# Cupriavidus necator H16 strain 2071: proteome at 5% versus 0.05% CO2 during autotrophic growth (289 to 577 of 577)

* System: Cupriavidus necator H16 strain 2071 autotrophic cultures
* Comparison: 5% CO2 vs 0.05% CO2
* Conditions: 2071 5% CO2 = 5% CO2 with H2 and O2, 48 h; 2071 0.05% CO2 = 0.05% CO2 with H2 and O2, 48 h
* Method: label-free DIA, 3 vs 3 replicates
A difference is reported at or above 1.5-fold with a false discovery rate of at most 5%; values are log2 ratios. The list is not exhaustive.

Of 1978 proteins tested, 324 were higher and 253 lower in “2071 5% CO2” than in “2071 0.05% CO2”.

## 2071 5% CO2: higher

| gene | protein | log2 ratio |
| --- | --- | --- |
| H16_A3594 | Enoyl-CoA hydratase | +1.4 |
| H16_A1926 | DUF1993 domain-containing protein | +1.4 |
| hypE | Carbamoyl dehydratase HypE | +1.4 |
| H16_A1202 | Zn-dependent membrane-bound protease, M50 family | +1.4 |
| bioF | 8-amino-7-oxononanoate synthase | +1.4 |
| H16_A2739 | Dienelactone hydrolase or related enzyme | +1.4 |
| hoxQ | Hydrogenase expression/formation protein HoxQ | +1.4 |
| H16_B2250 | Glycosyl hydrolase | +1.4 |
| hypF2 | Carbamoyltransferase HypF2 | +1.4 |
| H16_B0174 | Acyl-CoA synthetase (AMP-forming)/AMP-acid ligase II | +1.4 |
| H16_A0243 | Hydroxymethylpyrimidine/phosphomethylpyrimidine kinase | +1.4 |
| acrB10 | Cation/multidrug efflux pump | +1.4 |
| H16_A2980 | Probable extra-cytoplasmic solute receptor | +1.4 |
| H16_A2365 | DUF4115 domain-containing protein | +1.4 |
| acaD | Acyl-CoA dehydrogenase | +1.4 |
| H16_A1410 | Enoyl-CoA hydratase | +1.4 |
| H16_B2180 | Uncharacterized protein | +1.4 |
| hoxW | [NiFe] hydrogenase (HoxH-specific) C-terminal protease | +1.4 |
| pilQ2 | Type IV pilus biogenesis and competence protein PilQ | +1.4 |
| hypA | Hydrogenase maturation factor HypA | +1.4 |
| H16_A3614 | Cytochrome c555 | +1.4 |
| H16_A1065 | NTP pyrophosphohydrolase | +1.4 |
| H16_A0495 | Ysc84 domain-containing protein | +1.4 |
| cpaB3 | Flp pilus assembly protein CpaB | +1.4 |
| H16_A2860 | Acetoacetyl-CoA synthetase | +1.3 |
| H16_A0251 | Predicted nucleoside-diphosphate-sugar epimerase | +1.3 |
| H16_B2166 | Ferritin-like domain-containing protein | +1.3 |
| pilT | Type IV pilus twitching motility protein PilT | +1.3 |
| H16_A0771 | ABC-type transporter, periplasmic component: PAAT family | +1.3 |
| H16_A3093 | Acetyltransferase | +1.3 |
| H16_A0989 | Lipoprotein | +1.3 |
| hoxG | Uptake hydrogenase large subunit | +1.3 |
| spoVR | Uncharacterized conserved protein | +1.3 |
| fimV | Tfp pilus assembly protein FimV | +1.3 |
| H16_A2161 | Universal stress protein, UspA family | +1.3 |
| coxM | Cytochrome-c oxidase | +1.3 |
| H16_B0759 | Acetyl-CoA acetyltransferase | +1.3 |
| H16_A1018 | Transcriptional regulator, LysR-family | +1.3 |
| H16_B1105 | Putative peptidase, M20A subfamily | +1.3 |
| H16_A0563 | Probable extra-cytoplasmic solute receptor | +1.2 |
| H16_B1911 | Elongation factor G | +1.2 |
| sB | SB-like family cytochrome c maturation protein | +1.2 |
| H16_B1632 | DUF3141 domain-containing protein | +1.2 |
| ntrC | DNA-binding transcriptional regulator NtrC | +1.2 |
| pyc | Pyruvate carboxylase | +1.2 |
| H16_B1943 | Putative non-heme chloroperoxidase | +1.2 |
| H16_A0429 | Glucoamylase | +1.2 |
| panB | 3-methyl-2-oxobutanoate hydroxymethyltransferase | +1.2 |
| H16_B1767 | Putative oxidoreductase | +1.2 |
| H16_A2337 | Putative competence-damage protein | +1.2 |
| ctaE | Cytochrome-c oxidase | +1.2 |
| livK2 | ABC-type transporter, periplasmic component: HAAT family | +1.2 |
| H16_A2215 | Dienelactone hydrolase or related enzyme | +1.2 |
| rplL | Large ribosomal subunit protein bL12 | +1.2 |
| H16_A0198 | Probable extra-cytoplasmic solute receptor | +1.2 |
| H16_B2071 | Conserved hypothetical membrane protein | +1.2 |
| H16_B1240 | Dehydrogenase with different specificities | +1.2 |
| H16_A0619 | YcaC related amidohydrolase | +1.2 |
| H16_A2693 | FGE-sulfatase domain-containing protein | +1.2 |
| H16_B1269 | Cupin_2 domain-containing protein | +1.2 |
| H16_A1023 | Truncated hemoglobin | +1.1 |
| acoB | Acetoin:2,6-dichlorophenolindophenol oxidoreductase subunit beta | +1.1 |
| H16_A0990 | Outer membrane protein and related peptidoglycan-associated (Lipo)proteins | +1.1 |
| hisJ | ABC-type transporter, periplasmic component: PAAT family | +1.1 |
| ctaC | Cytochrome c oxidase subunit 2 | +1.1 |
| atpE | ATP synthase subunit c | +1.1 |
| H16_A3626 | Gly-zipper_YMGG domain-containing protein | +1.1 |
| H16_A1091 | FadE2-like Acyl-CoA dehydrogenase (ACAD) | +1.1 |
| abgB | Putative peptidase, M20D subfamily | +1.1 |
| H16_A3488 | Dienelactone hydrolase or related enzyme | +1.1 |
| katG | Catalase-peroxidase | +1.1 |
| H16_A3055 | VOC domain-containing protein | +1.1 |
| H16_A3368 | Transcriptional regulator, LysR-family | +1.1 |
| bfr2 | Bacterioferritin | +1.1 |
| H16_A2157 | DUF5666 domain-containing protein | +1.1 |
| H16_A2514 | Uncharacterized protein | +1.1 |
| H16_A3451 | Cytochrome c553 | +1.1 |
| H16_A3341 | LIPOPROTEIN | +1.1 |
| pilU | Type IV pilus twitching motility protein PilU | +1.1 |
| tpx | Thiol peroxidase | +1.1 |
| H16_A3688 | Extracytoplasmic solute receptor protein | +1.1 |
| H16_A0960 | Uncharacterized protein | +1.1 |
| H16_B2457 | Possibly glyoxylate utilization | +1.1 |
| coxF | Xanthine and CO dehydrogenase, maturation factor | +1.1 |
| H16_A1328 | TRAP-type transporter, periplasmic component | +1.0 |
| H16_B2176 | Predicted transmembrane exporter protein | +1.0 |
| atpH | ATP synthase subunit delta | +1.0 |
| pstS | Phosphate-binding protein PstS | +1.0 |
| H16_A2810 | Peptidase M29 | +1.0 |
| H16_A3660 | ABC-type transporter, periplasmic component | +1.0 |
| H16_A1180 | Circularly permuted type 2 ATP-grasp protein | +1.0 |
| ackA | Acetate kinase | +1.0 |
| hypD | Hydrogenase maturation factor HypD | +1.0 |
| hoxK | Uptake hydrogenase small subunit | +1.0 |
| rpmE2 | Large ribosomal subunit protein bL31B | +1.0 |
| H16_A3718 | Probable extra-cytoplasmic solute receptor,putative component of transport system, tripartite tricarboxylate transport (TTT) family | +1.0 |
| acoA | Acetoin:2,6-dichlorophenolindophenol oxidoreductase subunit alpha | +1.0 |
| hoxY | NAD-reducing hydrogenase HoxS subunit delta | +1.0 |
| H16_B0061 | ABC-type transporter, periplasmic component | +1.0 |
| bkdA1 | Pyruvate dehydrogenase E1 component subunit alpha | +1.0 |
| H16_B2178 | Peptidyl-prolyl cis-trans isomerase | +1.0 |
| hoxC | Regulatory | +1.0 |
| H16_A2768 | Predicted membrane-bound protease subunit | +0.9 |
| parB4 | Chromosome partitioning protein ParB | +0.9 |
| H16_A0592 | Probable extra-cytoplasmic solute receptor | +0.9 |
| hpf | Ribosome hibernation promoting factor | +0.9 |
| qcrA | Ubiquinol-cytochrome c reductase iron-sulfur subunit | +0.9 |
| H16_B0794 | Extracytoplasmic solute receptor protein | +0.9 |
| sseA | Sulfurtransferase | +0.9 |
| H16_A2257 | ABC-type transporter, periplasmic component | +0.9 |
| H16_B2256 | H-NS-like DNA-binding protein | +0.9 |
| copD | Copper resistance protein D, transmembrane component | +0.9 |
| H16_A0289 | ABC-type transporter, periplasmic component: HAAT family | +0.9 |
| H16_A3102 | Glutathione peroxidase | +0.9 |
| H16_A2782 | Predicted flavin-nucleotide-binding protein related to pyridoxine 5'-phosphate oxidase | +0.9 |
| pntAa3 | NAD(P) transhydrogenase subunit alpha 1 | +0.9 |
| lytT | Response regulator containing a LytTR DNA-binding domain | +0.9 |
| H16_A0993 | Membrane protein | +0.9 |
| fnr3 | Transcriptional regulator, FNR-like | +0.8 |
| H16_A1526 | 3-hydroxyacyl-CoA dehydrogenase | +0.8 |
| H16_A0250 | Soluble lytic murein transglycosylase | +0.8 |
| hoxH | NAD-reducing hydrogenase HoxS subunit beta | +0.8 |
| H16_A1528 | Acetyl-CoA acetyltransferase | +0.8 |
| H16_A1314 | CBS domain-containing protein | +0.8 |
| hcaD | Uncharacterized NAD(FAD)-dependent dehydrogenase | +0.8 |
| PHG027 | Fructose-bisphosphatase | +0.8 |
| gudB | Glutamate dehydrogenase | +0.8 |
| acoC | Dihydrolipoyllysine-residue acetyltransferase component of acetoin cleaving system | +0.8 |
| H16_A3003 | ABC-type transporter, periplasmic component: HAAT family | +0.8 |
| H16_A2309 | Pseudouridine synthase | +0.8 |
| H16_B1826 | Acyl-CoA dehydrogenase | +0.8 |
| aptA | Omega-amino acid-pyruvate aminotransferase | +0.8 |
| H16_B0701 | UPF0229 protein H16_B0701 | +0.8 |
| prkA | Serine protein kinase | +0.8 |
| H16_A0496 | DUF5666 domain-containing protein | +0.8 |
| H16_A1068 | Acyl-CoA dehydrogenase | +0.8 |
| iclA | Isocitrate lyase | +0.8 |
| H16_B1069 | Uncharacterized protein | +0.8 |
| acrB8 | Cation/multidrug efflux pump | +0.8 |
| H16_A0935 | ABC-type transporter, periplasmic component | +0.8 |
| H16_B1449 | Predicted acyl-CoA transferase/carnitine dehydratase | +0.8 |
| copA | Copper resistance protein A, multi-copper oxidase | +0.7 |
| H16_B1103 | Putative phospholipid-binding protein | +0.7 |
| aidB | Acyl-CoA dehydrogenase, short-chain specific (Probable AidB protein) | +0.7 |
| hoxB | Regulatory | +0.7 |
| fumC | Fumarate hydratase class II | +0.7 |
| atpC | ATP synthase epsilon chain | +0.7 |
| H16_A0743 | Short chain dehydrogenase | +0.7 |
| H16_A2783 | Predicted acyl-CoA transferase/carnitine dehydratase | +0.7 |
| H16_B0053 | Probable extra-cytoplasmic solute receptor | +0.7 |
| H16_B1096 | Putative peptidase, M20A subfamily | +0.7 |
| H16_A2588 | Hypothetical membrane spanning protein | +0.7 |
| H16_A1067 | Acyl-CoA dehydrogenase | +0.7 |
| H16_A2231 | Acetolactate synthase large subunit | +0.7 |
| H16_A2560 | Periplasmic serine endoprotease DegP-like | +0.7 |
| H16_A1168 | Dehydrogenase, related to short-chain alcohol dehydrogenases | +0.7 |
| H16_A3593 | Enoyl-CoA hydratase | +0.7 |
| H16_A2498 | ABC-type sugar transporter, periplasmic component | +0.7 |
| pilB | Type IV pilus assembly protein PilB | +0.6 |
| H16_A2637 | Hypothetical membrane associated protein | +0.6 |
| hypB | Hydrogenase maturation factor HypB | +0.6 |
| H16_A1533 | Putative NADP-dependent oxidoreductase yncB | +0.6 |
| phaB | Acetoacetyl-CoA reductase | +0.6 |
| H16_A0759 | ABC-type transporter, periplasmic component: FeTfamily | +0.6 |
| msrA | Peptide methionine sulfoxide reductase MsrA | +0.6 |
| H16_B0766 | Probable extra-cytoplasmic solute receptor | +0.6 |

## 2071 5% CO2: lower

| gene name | description | log2 ratio |
| --- | --- | --- |
| rfaF2 | ADP-heptose:LPS heptosyltransferase II | -1.4 |
| rdgC | Recombination-associated protein RdgC | -1.4 |
| dppA1b | ABC-type transporter, periplasmic component: PepT family | -1.4 |
| H16_A3177 | Outer membrane lipoprotein | -1.4 |
| H16_A0756 | Uncharacterized protein | -1.4 |
| H16_B0572 | Glucose/sorbosone dehydrogenase | -1.4 |
| fahA | Fumarylacetoacetase | -1.4 |
| H16_A1001 | DUF4136 domain-containing protein | -1.3 |
| minC | Probable septum site-determining protein MinC | -1.3 |
| nrdB | Ribonucleoside-diphosphate reductase subunit beta | -1.3 |
| acnB | Aconitate hydratase B | -1.3 |
| mgsA | Methylglyoxal synthase | -1.3 |
| H16_A0654 | Hemolysin-coregulated protein | -1.3 |
| asmT | Putative acetylserotonin O-methyltransferase | -1.3 |
| H16_B0610 | DUF899 domain-containing protein | -1.2 |
| nosC | Putative cytochrome c-type protein | -1.2 |
| H16_A2536 | Uncharacterized protein, possibly involved in utilization of glycolate and propanediol | -1.2 |
| H16_A0975 | Methyltranfer_dom domain-containing protein | -1.2 |
| H16_A0258 | Short chain dehydrogenase | -1.2 |
| galE | UDP-glucose 4-epimerase | -1.2 |
| cysP | ABC-type transporter, periplasmic component: SulT family | -1.2 |
| hmgA | Homogentisate 1,2-dioxygenase | -1.2 |
| H16_A3300 | DUF2891 domain-containing protein | -1.2 |
| thiG | Thiazole synthase | -1.2 |
| H16_B1759 | Putative hydro-lyase H16_B1759 | -1.1 |
| H16_A0946 | Rick_17kDa_Anti domain-containing protein | -1.1 |
| pcnB | Poly(A) polymerase I | -1.1 |
| galM | Aldose 1-epimerase | -1.1 |
| abmG | 2-Aminobenzoate-CoA ligase | -1.1 |
| cysD | Sulfate adenylyltransferase subunit 2 | -1.1 |
| lolD | Lipoprotein-releasing system ATP-binding protein LolD | -1.1 |
| H16_A1183 | Predicted proteasome-type protease | -1.1 |
| thiE | Thiamine monophosphate synthase | -1.1 |
| orn | Oligoribonuclease | -1.1 |
| H16_A0145 | Transcriptional regulator, IclR-family | -1.1 |
| H16_B1434 | Predicted phosphoribosyltransferase | -1.1 |
| tyrB2 | Tyrosine aminotransferase | -1.1 |
| hmp | Flavohemoprotein | -1.1 |
| H16_A2977 | Predicted periplasmic or secreted protein | -1.0 |
| serB2 | Phosphoserine phosphatase | -1.0 |
| glcF | Glycolate oxidase iron-sulfur subunit | -1.0 |
| maeB | Malic enzyme (NADP) | -1.0 |
| nrdA | Ribonucleoside-diphosphate reductase | -1.0 |
| cysI1 | Sulfite reductase, beta subunit (Hemoprotein with two 4Fe-4S domains) | -1.0 |
| H16_A2103 | Transcriptional regulator, GlvR-family | -1.0 |
| H16_A0788 | Outer membrane protein or related peptidoglycan-associated (Lipo)protein | -1.0 |
| manC2 | Mannose-1-phosphate guanylyltransferase | -1.0 |
| H16_A3310 | ABC-type transporter, periplasmic component: PAAT family | -1.0 |
| gcvT | Aminomethyltransferase | -1.0 |
| H16_A2290 | Acyl carrier protein phosphodiesterase | -1.0 |
| sco2 | Cytochrome oxidase assembly protein, Sco1/SenC family | -1.0 |
| H16_A2779 | Probable extra-cytoplasmic solute receptor | -1.0 |
| nuoB | NADH-quinone oxidoreductase subunit B | -1.0 |
| ansA | Glutaminase-asparaginase (Amidohydrolase) | -1.0 |
| nuoI | NADH-quinone oxidoreductase subunit I | -1.0 |
| hslJ | Heat shock protein | -1.0 |
| pdxH | Pyridoxine/pyridoxamine 5'-phosphate oxidase | -1.0 |
| ccoO | Cbb3-type cytochrome oxidase, monoheme subunit II | -0.9 |
| htpG | Chaperone protein HtpG | -0.9 |
| H16_B2496 | 3-Oxoacyl-[acyl-carrier protein] reductase | -0.9 |
| H16_A1312 | Lysophospholipase | -0.9 |
| nadC | Nicotinate-nucleotide diphosphorylase (carboxylating) | -0.9 |
| H16_A1400 | Predicted oxidoreductase, aldo/keto reductase family | -0.9 |
| kynU | Kynureninase | -0.9 |
| H16_A2372 | Predicted 3'-5' exonuclease related to the exonuclease domain of PolB | -0.9 |
| lptD | LPS-assembly protein LptD | -0.9 |
| PHG231 | Pribosyltran domain-containing protein | -0.9 |
| pyrX | Dihydroorotase | -0.9 |
| H16_A2125 | ABC-type transporter, periplasmic component: MUTfamily | -0.9 |
| H16_A1207 | Uncharacterized conserved protein | -0.9 |
| tmk | Thymidylate kinase | -0.9 |
| H16_A0174 | Phosphoglycolate phosphatase | -0.9 |
| H16_A1232 | Transcriptional regulator, IclR-family | -0.9 |
| acrB7b | Efflux pump membrane transporter | -0.9 |
| pyrD | Dihydroorotate dehydrogenase (quinone) | -0.8 |
| cysN1 | Sulfate adenylyltransferase | -0.8 |
| H16_B1303 | YncE family protein | -0.8 |
| metN | Methionine import ATP-binding protein MetN | -0.8 |
| livG1 | ABC-type transporter, ATPase component: HAAT family | -0.8 |
| H16_A2592 | Ferredoxin--NADP reductase 2 | -0.8 |
| glcE | 2-Hydroxy-acid oxidase, FAD-binding subunit | -0.8 |
| H16_A1331 | Succinyl-CoA:3-ketoacid-coenzyme A transferase subunit A | -0.8 |
| phaP2 | Phasin | -0.8 |
| engB | Probable GTP-binding protein EngB | -0.8 |
| lolA | Outer-membrane lipoprotein carrier protein | -0.8 |
| H16_A0004 | Site-specific DNA-methyltransferase (adenine-specific) | -0.8 |
| coq7 | 3-demethoxyubiquinol 3-hydroxylase | -0.8 |
| H16_A2353 | Predicted phosphoribosyltransferase | -0.8 |
| H16_A0473 | ABC-type transporter, permease component: PAAT family | -0.8 |
| ilvB | Acetolactate synthase | -0.8 |
| crt | 3-Hydroxybutyryl-CoA dehydratase | -0.8 |
| rlmD | 23S rRNA (uracil(1939)-C(5))-methyltransferase RlmD | -0.7 |
| livF1 | ABC-type transporter, ATPase component: HAAT family | -0.7 |
| purB | Adenylosuccinate lyase | -0.7 |
| H16_B0066 | Probable extra-cytoplasmic solute receptor | -0.7 |
| kynA | Tryptophan 2,3-dioxygenase | -0.7 |
| odhL | Dihydrolipoyl dehydrogenase | -0.7 |
| carA | Carbamoyl-phosphate synthase small chain | -0.7 |
| nuoC | NADH-quinone oxidoreductase subunit C | -0.7 |
| H16_A3022 | ABC-type transporter, periplasmic component | -0.7 |
| uvrD2 | DNA helicase | -0.7 |
| hemL | Glutamate-1-semialdehyde 2,1-aminomutase | -0.7 |
| efp | Elongation factor P | -0.7 |
| htpX3 | Protease HtpX homolog | -0.7 |
| pncB | Nicotinate phosphoribosyltransferase | -0.7 |
| kbl | 2-amino-3-ketobutyrate coenzyme A ligase | -0.7 |
| H16_A0157 | DUF883 domain-containing protein | -0.7 |
| galU | UTP--glucose-1-phosphate uridylyltransferase | -0.7 |
| fabI1 | Enoyl-[acyl-carrier-protein] reductase | -0.7 |
| rimO | Ribosomal protein uS12 methylthiotransferase RimO | -0.7 |
| sdhB | Succinate dehydrogenase iron-sulfur subunit | -0.7 |
| H16_A3060 | Nucleotide-binding protein H16_A3060 | -0.7 |
| sucB | Dihydrolipoyllysine-residue succinyltransferase component of 2-oxoglutarate dehydrogenase complex | -0.7 |
| nadA | Quinolinate synthase | -0.7 |
| H16_A3401 | Periplasmic serine endoprotease DegP-like | -0.7 |
| nusA | Transcription termination/antitermination protein NusA | -0.7 |
| tsf | Elongation factor Ts | -0.6 |
| dnaJ | Chaperone protein DnaJ | -0.6 |
| tex | Transcriptional accessory protein | -0.6 |
| cpaE2 | Flp pilus assembly ATPase | -0.6 |
| pyrB | Aspartate carbamoyltransferase catalytic subunit | -0.6 |
| nuoF | NADH-quinone oxidoreductase subunit F | -0.6 |
| obg | GTPase Obg | -0.6 |